## Mus musculus Stk31 Serine/threonine-protein kinase 31

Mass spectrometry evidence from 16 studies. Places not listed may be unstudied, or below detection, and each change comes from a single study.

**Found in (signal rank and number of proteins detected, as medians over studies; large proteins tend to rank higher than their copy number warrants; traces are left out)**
- testis  #620 of 5500 (8 studies, middle half 300 to 1200)
- round spermatids  #720 of 5200 (1 study)
- mini-oocytes  #1200 of 6000 (1 study)
- spermatogonia  #1400 of 4600 (1 study)
- full-grown oocytes  #1500 of 4200 (1 study)
- cortical GFP-negative cells  #2100 of 3200 (1 study)
- embryonic stem cells  #4500 of 7200 (2 studies, 4000 to 4900)

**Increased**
- Lsd1 knockout vs wild type [mouse CCE embryonic stem cells]: 1.7× (n=4)
- 4F mini-oocytes (day 21) vs in vivo fully grown oocytes [oocyte-like cells (mini-oocytes) induced in culture from mouse embryonic stem cells vs fully grown oocytes collected from ovaries of mice]: 1.5× (n=3)
- postnatal day 5 vs day 2 [oocytes isolated from mouse ovaries]: 4.3× (n=6)

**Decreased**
- wild-type LSD1 rescue vs Lsd1 knockout [mouse CCE embryonic stem cells]: 1.6× (n=4)
- human aromatase overexpression (AROM+) vs wild type [testis of 11-month-old male mice]: 1.7× (n=3)
- Stra8-Cre Rnu11 (U11 snRNA) knockout vs control [testes of postnatal day 14 mice]: 2.1× (n=3)